== Protein content of HCT116 human colorectal carcinoma cells with degron-tagged C1orf109, DMSO control (1 to 383 of 5746) ==

HCT116 is a human colorectal carcinoma line. In these cells the endogenous C1orf109 gene was edited to carry an FKBP12F36V tag, so that the dTAG-V1 degrader can rapidly destroy the protein. C1orf109 belongs to the 55LCC complex with SPATA5 (AFG2A), SPATA5L1 (AFG2B) and CINP, an AAA+ ATPase assembly implicated in ribosome maturation and genome stability. This sample is the solvent-treated control, kept in DMSO for 24 h.

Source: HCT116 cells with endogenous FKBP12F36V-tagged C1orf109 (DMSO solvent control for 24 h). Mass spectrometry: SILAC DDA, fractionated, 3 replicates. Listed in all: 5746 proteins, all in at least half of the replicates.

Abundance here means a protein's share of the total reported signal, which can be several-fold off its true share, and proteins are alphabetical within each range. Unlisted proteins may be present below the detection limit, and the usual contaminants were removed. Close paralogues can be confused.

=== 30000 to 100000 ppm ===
• ACTB
• KRT8

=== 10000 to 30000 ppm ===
• HSP90AB1
• HSPD1
• KRT18
• KRT19
• LMNA

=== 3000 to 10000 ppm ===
• ACTN4
• AHNAK
• AKAP12
• ALDOA
• ANXA1
• ANXA2/ANXA2P2
• ATP5F1A
• ATP5F1B
• CPOX
• CSE1L
• EEF1A1/EEF1A1P5
• EEF2
• ENO1
• EZR
• FASN
• FLNA
• GAPDH
• H2AC14/H2AC12/H2AJ/…
• H2AX/H2AC1
• H2BC21/H2BC11
• H4C1
• HNRNPA1
• HNRNPA2B1
• HNRNPK
• HNRNPM
• HSP90AA1
• HSPA5
• HSPA8
• HSPA9
• HSPE1
• LDHB
• LGALS1
• LRPPRC
• MDH2
• MSN
• MYH9
• NCL
• NPM1
• P4HB
• PGK1
• PKM
• PLEC
• PPIA
• PRDX1
• PTMA
• TKT
• TPI1
• TUBA1B
• TUBB4B
• TUFM
• YWHAE
• YWHAZ

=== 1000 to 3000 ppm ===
• ACTN1
• AHCY
• ANXA5
• ATP1A1
• CALM3/CALM2/CALM1
• CALR
• CCT2
• CCT3
• CCT4
• CCT5
• CCT6A
• CCT8
• CFL1
• CKB
• CLIC1
• CLTC
• CRABP2
• DDX17
• DHX9
• EEF1G
• EIF3A
• EIF4A1
• FLNB
• GSTP1
• H1-2
• H2BC4/H2BC12
• H3-7
• HMGA1
• HMGB1
• HNRNPA3
• HNRNPC
• HNRNPD
• HNRNPH1
• HNRNPU
• HSP90B1
• HSPA1B/HSPA1A
• HSPA4
• HSPB1
• ILF3
• KCNH4
• LDHA
• MAP4
• NME2
• NONO
• PABPC1
• PDIA3
• PDIA4
• PFN1
• PHB1
• PHB2
• PLIN3
• PPIB
• PRDX2
• PRDX3
• PRDX6
• PRKDC
• RBMX
• RPL18
• RPL3
• RPL4
• RPL6
• RPLP0/RPLP0P6
• RPLP2
• RPS27A
• RPS4X/RPS4Y2
• RPS7
• RRBP1
• S100A4
• S100A6
• SFN
• SFPQ
• SLC25A5
• SPTAN1
• SPTBN1
• STIP1
• SYNCRIP
• TCP1
• TMSB10
• TPM3
• TRAP1
• TRIM28
• UBA1
• VCP
• VDAC1
• VDAC2
• XRCC6

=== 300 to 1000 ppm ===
• AARS1
• ABHD10
• ACADVL
• ACAT1
• ACLY
• ACSL5
• ALDH18A1
• ALDH1A3
• ALDOC
• ANP32A
• ANXA3
• ANXA6
• ATAD3A
• ATIC
• ATP5PO
• BCAP31
• BSG
• C1QBP
• CAND1
• CANX
• CAP1
• CCT7
• CD44
• CKAP4
• COTL1
• CROCC
• CS
• CTNNA1
• CTTN
• DARS1
• DBN1
• DDX21
• DDX39B
• DDX3X
• DDX46
• DDX5
• DHX15
• DLD
• DSP
• DYNC1H1
• EEF1B2
• EEF1D
• EIF4G1
• EIF5A/EIF5AL1/EIF5A2
• ELAVL1
• EPRS1
• ETFA
• ETFB
• FABP5
• FAM3C
• FBL
• FKBP4
• FLNC
• FN1
• FSCN1
• FUBP1
• G3BP1
• G6PD
• GANAB
• GARS1
• GDI2
• GLO1
• GLUD1/GLUD2
• GOT1
• GOT2
• GPI
• GSN
• GSR
• H1-0
• H2AZ2/H2AZ1
• H3C15/H3-4/H3C1
• HADHA
• HADHB
• HNRNPA0
• HNRNPL
• HNRNPR
• HSPA6
• HYOU1
• IDH1
• ILF2
• IMMT
• IMPDH2
• IQGAP1
• ITGB1
• ITGB4
• ITPRID2
• JUP
• KHSRP
• KIF5B
• KPNB1
• LASP1
• LGALS3
• LIMA1
• LMNB1
• LMNB2
• LONP1
• LRRC59
• LTA4H
• MATR3
• MDH1
• MIF
• MKI67
• MTAP
• MTHFD1
• MYBBP1A
• MYL6
• MYOF
• NHERF1
• NOP2
• NOP56
• NPEPPS
• NUDC
• NUMA1
• PA2G4
• PAICS
• PARK7
• PARP1
• PCBP1
• PCBP2
• PCNA
• PDCD6IP
• PDIA6
• PFKP
• PGAM1
• PHGDH
• PPA1
• PPP2R1A
• PPP6R2
• PRDX4
• PRDX5
• PRKAR2A
• PRKCSH
• PRPF8
• PSAP
• PSAT1
• PSMA1
• PSMA5
• PSMC1
• PSMC2
• PSMD11
• PSMD2
• PTBP1
• PYCR1
• RAB11B
• RAB1A
• RAB7A
• RACK1
• RAD23B
• RAN
• RANBP2
• RARS1
• RCC1
• RPL10A
• RPL11
• RPL12
• RPL13
• RPL13A
• RPL15
• RPL17
• RPL23
• RPL23A
• RPL26
• RPL27
• RPL31
• RPL32
• RPL35
• RPL5
• RPL7
• RPL7A
• RPL8
• RPN1
• RPS10
• RPS11
• RPS12
• RPS13
• RPS14
• RPS15
• RPS17
• RPS18
• RPS19
• RPS2
• RPS20
• RPS25
• RPS28
• RPS3
• RPS3A
• RPS5
• RPS6
• RPS8
• RPS9
• RPSA
• RSL1D1
• RTN4
• RUVBL1
• RUVBL2
• SEPTIN9
• SERBP1
• SF3A1
• SF3B1
• SF3B2
• SHMT2
• SLC25A10
• SLC25A3
• SLC2A1
• SLC3A2
• SNRNP200
• SNRPD2
• SOD1
• SRRM2
• SRSF1
• SRSF2
• ST13/ST13P4/ST13P5
• STOML2
• SUMO2
• SUPT16H
• TALDO1
• TFRC
• THRAP3
• TLN1
• TMSB4X
• TOP1
• TPM4
• TPR
• TPT1
• TUBB
• TUBB2A/TUBB2B
• TXN
• UQCRC1
• UQCRC2
• VAPA
• VARS1
• VCL
• XRCC5
• YARS1
• YBX1
• YWHAB
• YWHAG
• YWHAQ

Keratins 8, 18 and 19 are among the most abundant proteins, as expected for a simple epithelial carcinoma line. Actin, chaperones (HSPD1, HSP90AB1, HSPA8), histones and glycolytic enzymes such as ENO1, PKM and GAPDH fill the rest of the top of the list.